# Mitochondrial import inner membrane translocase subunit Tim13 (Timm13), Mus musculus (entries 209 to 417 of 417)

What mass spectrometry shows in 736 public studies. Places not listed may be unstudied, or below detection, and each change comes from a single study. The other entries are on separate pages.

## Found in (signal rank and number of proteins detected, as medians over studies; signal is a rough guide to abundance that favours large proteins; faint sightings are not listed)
cortico-hippocampal neurons; rank 1500 of 3800 (1 study)
small intestine epithelium; rank 1600 of 4200 (2 studies, 480 to 2800)
bone marrow pro/pre-B cells; rank 1600 of 4200 (1 study)
ileum; rank 1600 of 3800 (2 studies, 920 to 2200)
MIN6 cells; rank 1900 of 5600 (2 studies, 1800 to 2000)
preosteoclasts; rank 1900 of 5600 (1 study)
flexor digitorum brevis muscle; rank 1000 of 1700 (1 study)
neural retina; rank 2100 of 6200 (2 studies, 1300 to 2800)
lung; rank 2000 of 6000 (16 studies, middle half 1400 to 2600)
tibialis anterior muscle; rank 1300 of 2400 (2 studies, 790 to 1800)
spermatogonia; rank 2100 of 5900 (2 studies, 1100 to 3000)
urine; rank 1200 of 2000 (1 study)
full-grown oocytes; rank 1300 of 2200 (1 study)
bone marrow-derived macrophages; rank 1900 of 5100 (11 studies, middle half 850 to 2200)
prefrontal cortex; rank 2000 of 5600 (4 studies, 1400 to 2500)
retina; rank 1800 of 4500 (10 studies, middle half 1200 to 2600)
muscle-tendon junction; rank 1600 of 3400 (1 study)
lens; rank 1500 of 3100 (2 studies, 1500 to 1600)
immortalized macrophages; rank 2000 of 4900 (1 study)
skin fibroblasts; rank 2100 of 5400 (1 study)
2-cell embryo; rank 1400 of 2200 (1 study)
Hoxb8-derived neutrophils; rank 1800 of 3900 (1 study)
MPC3 cells; rank 1500 of 2500 (1 study)
8-cell embryo; rank 1400 of 2400 (1 study)
visceral adipose tissue; rank 2400 of 6300 (2 studies, 1600 to 3100)
forebrain; rank 2000 of 4700 (2 studies, 820 to 3300)
tail tendon; rank 1500 of 2300 (1 study)
oocytes; rank 1400 of 2000 (3 studies, 1000 to 1700)
MEF cells; rank 2200 of 5100 (1 study)
forepaw; rank 1800 of 3500 (1 study)
pericytes; rank 2200 of 5000 (1 study)
glomeruli; rank 3200 of 9700 (1 study)
B16-F10 cells; rank 2800 of 7400 (1 study)
muscle stem cells; rank 2500 of 5900 (2 studies, 2000 to 3000)
bone marrow inflammatory monocytes; rank 2700 of 6700 (1 study)
peritoneal mast cells; rank 2300 of 4700 (1 study)
marginal zone B cells; rank 2300 of 4900 (1 study)
splenic marginal zone B cells; rank 2300 of 4900 (1 study)
cortical GFP-negative cells; rank 2100 of 3900 (2 studies, 1800 to 2400)
subcutaneous adipose tissue; rank 2700 of 6200 (2 studies, 2200 to 3200)
B cells; rank 2700 of 6000 (3 studies, 2100 to 4700)
colon (Mus musculus with Citrobacter rodentium); rank 2400 of 4700 (1 study)
rectus femoris muscle; rank 1800 of 2700 (1 study)
ML-1 cells; rank 3000 of 7000 (1 study)
testis; rank 2700 of 5500 (8 studies, middle half 1300 to 2800)
lung neutrophils; rank 2200 of 3800 (1 study)
lung tumor; rank 2600 of 5000 (2 studies, 2300 to 2900)
Th17 cells; rank 2500 of 4600 (2 studies, 830 to 4200)
T-cell blasts; rank 2400 of 4100 (1 study)
thalamus; rank 3500 of 8800 (1 study)
cultured microglia; rank 3200 of 7000 (1 study)
MII oocytes; rank 2400 of 3800 (2 studies, 1400 to 3300)
kidney glomerulus; rank 3700 of 8800 (1 study)
alveolar macrophages; rank 2600 of 4000 (1 study)
retinal progenitor cells; rank 2900 of 4700 (1 study)
cortical neurons (Mus musculus with West Nile virus); rank 2900 of 4800 (1 study)
CLU177 cells; rank 2700 of 4100 (1 study)
spleen B cells; rank 3200 of 5900 (2 studies, 2000 to 4500)
embryo head; rank 3600 of 7400 (1 study)
bone marrow monocytes; rank 2800 of 4100 (1 study)
spinal cord macrophages; rank 4000 of 8400 (1 study)
spinal cord neural stem cells; rank 3300 of 5400 (1 study)
Th2 cells; rank 3900 of 7200 (2 studies, 3200 to 4600)
paw skin; rank 4300 of 6900 (2 studies, 3800 to 4800)
podocytes; rank 4600 of 7400 (1 study)
mammary xenograft tumor (Homo sapiens with Mus musculus); rank 4900 of 8100 (1 study)
primary neurons; rank 6300 of 9200 (1 study)

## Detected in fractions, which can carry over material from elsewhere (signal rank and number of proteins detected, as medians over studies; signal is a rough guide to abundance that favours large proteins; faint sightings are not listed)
RAW264.7 cells, extracellular vesicles; rank 77 of 930 (1 study)
mesothelial cells, membranes; rank 270 of 6000 (1 study)
small intestinal epithelial cells, membranes; rank 350 of 6400 (1 study)
brown adipocytes, mitochondria; rank 260 of 3200 (1 study)
hepatic stellate cells, membranes; rank 320 of 3900 (1 study)
primary hepatocytes, culture medium; rank 290 of 2900 (1 study)
liver, mitochondria; rank 290 of 2200 (5 studies, 170 to 630)
skeletal muscle, myofibrillar fraction; rank 210 of 1100 (1 study)
small intestinal epithelial cells, cytosol; rank 500 of 4900 (1 study)
cortical neuron soma, soma; rank 580 of 5800 (1 study)
kidney, mitochondria; rank 300 of 1600 (1 study)
heart, mitochondria; rank 300 of 1300 (7 studies, 200 to 680)
brain, mitochondria; rank 440 of 2700 (2 studies)
Engelbreth-Holm-Swarm sarcoma, extracellular matrix; rank 370 of 1600 (1 study)
Neuro-2a cells, soluble fraction; rank 330 of 1300 (1 study)
skeletal muscle, mitochondria; rank 300 of 1000 (1 study)
gonadal white adipocytes, culture medium; rank 820 of 6900 (1 study)
cortical neuron neurites, neurites; rank 680 of 4500 (1 study)
embryonic stem cells, nucleus; rank 830 of 6700 (1 study)
primary hepatocytes, insoluble fraction; rank 480 of 2200 (1 study)
striatum, synaptic membranes; rank 540 of 2400 (1 study)
brain, synaptoneurosomes; rank 770 of 4300 (1 study)
heart, membranes; rank 740 of 3800 (2 studies, 280 to 1200)
GT1-7 cells, mitochondria; rank 710 of 3400 (1 study)
brain, extracellular vesicles; rank 740 of 3700 (1 study)
iKras PDAC cells, OOPS organic phase; rank 650 of 2800 (1 study)
embryonic stem cells, nuclear extract; rank 700 of 3200 (2 studies, 680 to 710)
liver, nuclear extract; rank 1000 of 6500 (1 study)
bone marrow, membranes; rank 1200 of 8500 (1 study)
GT1-7 cells, light organelle pellet; rank 760 of 3500 (1 study)
inferior colliculus, synaptosome-enriched P2 fraction; rank 940 of 4700 (1 study)
liver, cytoplasm; rank 1200 of 6600 (1 study)
E0771 LM2 cells, plasma membrane; rank 860 of 3300 (1 study)
kidney, nuclear extract; rank 1300 of 7200 (1 study)
skeletal muscle, soluble fraction; rank 890 of 3100 (1 study)
mesothelial cells, cytosol; rank 1100 of 4200 (1 study)
liver, membranes; rank 980 of 3500 (1 study)
hippocampus, synaptosomes; rank 1200 of 5000 (3 studies, 370 to 1400)
bone marrow, cytoplasm; rank 1500 of 7300 (1 study)
brain endothelial cells, extracellular vesicles; rank 1300 of 4900 (1 study)
brown adipose tissue, mitochondria; rank 1300 of 4300 (1 study)
cerebral cortex, synaptosomes; rank 2100 of 8100 (1 study)

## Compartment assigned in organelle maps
mitochondrion; cortical neurons, primary neurons, kidney, liver, E14TG2a cells

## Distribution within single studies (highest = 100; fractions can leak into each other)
right ventricle 100, left ventricle 95, left atrium 37, right atrium 30
kidney 100, lung 35, thymus 30, spleen 27
BV-2 cells 100, cultured microglia 8, microglia 7
liver 100, kidney 81, brain 57
heart 100, kidney 34, brain 32, skeletal muscle 31, down to spleen 3
dorsal spinal cord 100, dorsal root ganglion 90, paw skin 33, sciatic nerve 14
fractions of neural stem cells: nucleus 100, whole 56, cytosol 30
fractions of 4T1 cells: blebbisomes 100, motile vesicles 35, 2800 g pellet 22, large extracellular vesicles 20, down to small extracellular vesicles 3

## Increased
angiotensin II infusion vs saline — aorta segments of adult male Ldlr-/- mice — 1.5-fold (n=48)
activated vs naive — primary B cells from mouse lymph nodes — 5.1-fold (n=3)
TLR9 ligand added vs none, in Rock1 knockout B cells stimulated with anti-IgM and anti-CD40 — splenic CD23+ B cells from mice, purified and stimulated in vitro — 1.4-fold (n=4)
anti-CD40 + IL-4 (40 h) vs naive — B cells purified from lymph nodes of adult C57BL/6 mice — 2.2-fold (n=3)
anti-IgM (40 h) vs naive — B cells purified from lymph nodes of adult C57BL/6 mice — 2.9-fold (n=3)
anti-IgM + anti-CD40 (40 h) vs naive — B cells purified from lymph nodes of adult C57BL/6 mice — 4-fold (n=3)
anti-IgM + anti-CD40 + IL-4 (40 h) vs naive — B cells purified from lymph nodes of adult C57BL/6 mice — 3.4-fold (n=3)
anti-IgM + IL-4 (40 h) vs naive — B cells purified from lymph nodes of adult C57BL/6 mice — 2.5-fold (n=3)
voluntary wheel running vs sedentary, female mice at ZT4 — biceps femoris muscle of young mice — 1.7-fold (n=3)
blastocyst vs full-grown oocyte — blastocysts from C57BL/6J female x PWK/PhJ male mice, cultured in vitro from 8-cell embryos vs full-grown oocytes of C57BL/6J female mice — 4.6-fold (n=2)
4 weeks vs 1 week of age — brain of C57BL/6J mice — 1.6-fold (n=9)
cold (6 °C) for 24 h vs thermoneutrality (30 °C) — crude mitochondrial fraction from brown adipose tissue of adult mice — 2.7-fold (n=3)
cold (6 °C) for 3 days vs thermoneutrality (30 °C) — crude mitochondrial fraction from brown adipose tissue of adult mice — 3.7-fold (n=3)
cold (6 °C) for 7 days vs thermoneutrality (30 °C) — crude mitochondrial fraction from brown adipose tissue of adult mice — 3.6-fold (n=3)
12 weeks high-fat diet vs chow diet, in wild type — brown adipose tissue of mice — 1.5-fold (n=4)
Cstb knockout vs wild type — cerebellar synaptosomes of postnatal day 14 mice — 2.9-fold (n=5)
wild-type C. rodentium-attached cells (6 dpi) vs uninfected — EpCAM+ colonic epithelial cells sorted from distal colon of C57BL/6 mice — 1.7-fold (n=3)
CYLD-deficient vs wild-type, day 3 of reprogramming — mouse embryonic fibroblasts and early iPSC colonies during reprogramming with Yamanaka factors — 1.6-fold (n=3)
CYLD-deficient vs wild-type, day 4 of reprogramming — mouse embryonic fibroblasts and early iPSC colonies during reprogramming with Yamanaka factors — 1.9-fold (n=3)
muscle-specific Taz knockout vs wild type, both on high-fat control diet — gastrocnemius muscle of adult male mice — 1.8-fold (n=5)
muscle-specific Taz knockout vs wild type, both on high-fat diet with fish oil — gastrocnemius muscle of adult male mice — 1.6-fold (n=4)
COX10 knockout vs wild type — gastrocnemius muscle of adult male mice — 3.2-fold (n=3)
Ssbp1 knockout vs control — ultrapure mitochondria isolated from hearts of 17-week-old mice — 1.8-fold (n=5)
Polrmt knockout vs control — Percoll-purified mitochondria from hearts of mice — 1.5-fold (n=9)
Tfam knockout vs control — Percoll-purified mitochondria from hearts of mice — 1.8-fold (n=2)
Lrpprc knockout vs control — Percoll-purified mitochondria from hearts of mice — 1.8-fold (n=3)
Twnk knockout vs control — Percoll-purified mitochondria from hearts of mice — 1.5-fold (n=3)
LPS (24 h) vs untreated — immortalized mouse macrophages (wild type) — 1.6-fold (n=3)
LPS (6 h) vs untreated, in MARCKS knockout cells — immortalized mouse macrophages with CRISPR MARCKS knockout — 1.6-fold (n=3)
LPS (24 h) vs untreated, in MARCKS knockout cells — immortalized mouse macrophages with CRISPR MARCKS knockout — 1.7-fold (n=3)
wild-type Citrobacter rodentium infection vs uninfected — intestinal epithelial cells isolated from the colon of mice — 1.4-fold (n=2)
4 weeks vs 1 week of age — kidney of C57BL/6J mice — 2.1-fold (n=10)
postnatal day 30 vs postnatal day 1, wild type — whole lenses of postnatal day 30 C57BL/6J mice vs whole lenses of postnatal day 1 C57BL/6J mice — 1.3-fold (n=3)
lanifibranor (30 mg/kg, 21 days) vs vehicle — liver of female Lal-/- (lysosomal acid lipase-deficient) mice — 1.7-fold (n=4)
liver-specific Lonp1 knockout vs wild type — liver of mice — 2-fold (n=3)
osmotic stress (sucrose 450 mosm/L, 24 h) vs control medium, both mock transfected — mouse embryonic fibroblast (MEF) cells — 1.6-fold (n=5)
valinomycin vs vehicle — mouse NIH-3T3 fibroblasts — 2.8-fold (n=3)
overfeeding-induced obesity vs ad libitum obesity — conditioned medium from ex vivo cultured perigonadal adipose tissue of adult male C57BL/6J mice — 2.4-fold (n=5)
cold (5 °C) vs thermoneutral (30 °C), 3 weeks — subcutaneous white adipose tissue of male C57BL/6J mice — 3.9-fold (n=5)
smooth muscle-specific LRP1 knockout vs wild type — superior mesenteric artery of 14-week-old mice — quantified only in LRP1 knockout (n=4)
NHWD870 (4 mg/kg, 3 weeks) vs untreated — testis of six-week-old male C57 mice — 1.3-fold (n=3)
5% protein vs 20% protein diet, both high-carbohydrate, wild type — white adipose tissue of mice — 2.4-fold (n=4)

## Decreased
Myc knockout vs control — splenic follicular B cells from mice, sorted and activated in culture with anti-IgM and IL-4 for 24 h — 1.7-fold (n=3)
Compound 27 Elovl1 inhibitor (7 days) vs vehicle — membrane fraction of bone marrow cells from INR leukemic mice co-cultured with bone marrow endothelial cells — 2.2-fold (n=3)
Cct8 knockout vs wild type, resting — naive CD4 T cells sorted from lymph nodes of mice — 2.2-fold (n=3)
FOXK1 overexpression vs empty vector, both activated with CD3/CD28 for 48 h — primary CD4+ T cells from mice transduced with a Foxk1 vector vs primary CD4+ T cells from mice transduced with an empty vector — 1.6-fold (n=4)
CD3/CD28 stimulation for 48 h vs not stimulated, Foxk1 knockout — CD8+ T cells from wild-type mice — 1.9-fold (n=4)
Beng50 vs untreated, wild-type cells — cultured mouse cells with wild-type ZNG1 — quantified only in WT untreated (n=4)
Usp30 knockout vs wild type, IL-2 maintained — in vitro activated cytotoxic T lymphocytes from mouse, maintained in IL-2 — 4.3-fold (n=4)
Usp30 knockout vs wild type, both restimulated with anti-CD3 for 4.5 h — in vitro activated cytotoxic T lymphocytes from mouse, maintained in IL-2 — 3.4-fold (n=4)
Usp30 knockout vs wild type, both restimulated with anti-CD3 for 4.5 h plus cycloheximide — in vitro activated cytotoxic T lymphocytes from mouse, maintained in IL-2 — 3.2-fold (n=4)
2iL to serum/LIF for 1 day vs 2iL — mouse E14Tg2a embryonic stem cells — 1.6-fold (n=3)
2iL to serum/LIF for 3 days vs 2iL — mouse E14Tg2a embryonic stem cells — 1.6-fold (n=3)
dTAG-V1 (24 h) vs DMSO — ZFP143-FKBP knock-in E14 mouse embryonic stem cells — 2.1-fold (n=4)
Elp3 knockout vs control, both DMSO — mouse EPP2 pancreatic cancer cells with doxycycline-induced Cas9 — 1.8-fold (n=5)
Rbm20-R636Q homozygous (DCM) vs wild type, both given PBS — hearts of mice — 1.4-fold (n=4)
CMTR1 conditional knockout (Emx1-Cre) vs wild type — hippocampus of 10-week-old male mice — 1.7-fold (n=4)
day 4 neutrophils vs day 0 progenitors, control cells — neutrophils differentiated from mouse Hoxb8 cells for 4 days vs mouse Hoxb8 cell-derived progenitors, before differentiation — 3.3-fold (n=3)
unilateral ureteral obstruction vs sham operation — kidney of adult mice — 4.7-fold (n=5)
ischemia-reperfusion injury vs sham, both on methionine-deprived diet — kidney of male mice — 2.2-fold (n=3)
CCl4 vs olive oil control — liver of male C57BL/6 mice — 1.3-fold (n=3)
MYC-driven hepatocellular carcinoma (MYC on) vs normal liver (MYC off) — liver of LAP-tTA/tetO-MYC mice — 2.5-fold (n=9)
Western diet with sugar water vs low-fat control diet — liver of adult male B6129SF1/J mice — 2.3-fold (n=10)
round spermatids vs late diplotene spermatocytes — sorted male germ cells from mouse testis — 1.5-fold (n=3)
homozygous R349P desmin knock-in vs wild type, type I fibers — laser-microdissected type I fibers of soleus and tibialis anterior muscle from mice — 4.8-fold (n=3)
fluvastatin pre-treatment vs none, both LPS + IL-4 in normal medium — splenic B cells from adult C57BL/6J mice — 1.8-fold (n=4)

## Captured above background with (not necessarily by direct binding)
anti-EZH2 pull-down vs IgG control — immunoprecipitates from the cytoplasmic fraction of mouse B16 melanoma cells — quantified only in EZH2 IP (n=3)
NET RNA probe pull-down vs FLUC RNA probe pull-down — lysates of differentiated mouse CAD cells — 2.5-fold (n=4)
anti-ESRRB IP vs control antibody IP, asynchronous cells — control-antibody and anti-ESRRB chromatin immunoprecipitates from crosslinked mouse E14 embryonic stem cells — quantified only in Asyn ESRRB IP (n=3)
TRIB3-tGFP pull-down vs tGFP alone — TurboGFP-Trap pull-downs from mouse IBA brown pre-adipocyte cells with doxycycline-inducible tGFP constructs — 35-fold (n=3)
cilia-targeted BioID2 vs BioID2 alone, both wild type — streptavidin pull-downs from biotin-labelled mouse IMCD3 cells — 2.4-fold (n=6, technical repeats)
GST-Zfp697 pull-down vs GST alone — GST pull-downs from nuclear extracts of livers of adult male C57BL/6N mice — quantified only in GST-Zfp697 (n=3)

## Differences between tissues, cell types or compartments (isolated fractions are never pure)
MoVes vs small EVs — extracellular vesicles from mouse 4T1 breast cancer cells — 12-fold higher (n=3)
MDVs vs parental mitochondria, PINK1 wild-type — Mus musculus brain — 4-fold higher (n=3)
MDVs vs parental mitochondria, PINK1 knockout — Mus musculus brain — 3.2-fold higher (n=3)
GFP-positive interneurons vs GFP-negative cells, both from sham mice — Mus musculus — 1.6-fold higher (n=6)
RFP-positive vs reporter-negative cells — FACS-sorted cells from mouse embryonic stem cell-derived gastruloids — 1.5-fold lower (n=3)
heart vs skeletal muscle mitochondria, fed — Mus musculus mitochondria — 1.5-fold lower (n=5)
kidney vs brain — Mus musculus — 1.4-fold higher (n=2)
abscess vs cortex, 4 days post infection — Mus musculus — 4.6-fold lower (n=3)
left atrium vs left ventricle — heart tissue of mice — 2.5-fold lower (n=3)
pericentric heterochromatin vs whole nuclei, liver — Mus musculus liver — 25-fold lower (n=3)
liver vs brain — Mus musculus — 1.7-fold higher (n=2)
lung vs kidney — Mus musculus — 2.8-fold lower (n=3)
lung vs liver — Mus musculus membranes — 7.2-fold lower (n=3)
lung vs liver, ZT7 — Mus musculus nuclear extract — 2.4-fold lower (n=3)
lung vs liver, ZT10 — Mus musculus nuclear extract — 5.9-fold lower (n=3)
nucleus vs cytosol — mouse neural stem cells — 3.3-fold higher (n=4)
right atrium vs right ventricle — heart tissue of mice — 3.4-fold lower (n=3)
epithelial cell-enriched fraction vs whole jejunum tissue — Mus musculus — 1.7-fold higher (n=9)

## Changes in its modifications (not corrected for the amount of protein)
Y73 phosphotyrosine (P62075): Fgfr2 lacking exon 18 vs full-length Fgfr2 — mouse NMuMG mammary epithelial cells stably expressing the indicated construct — 2.5-fold higher (n=3)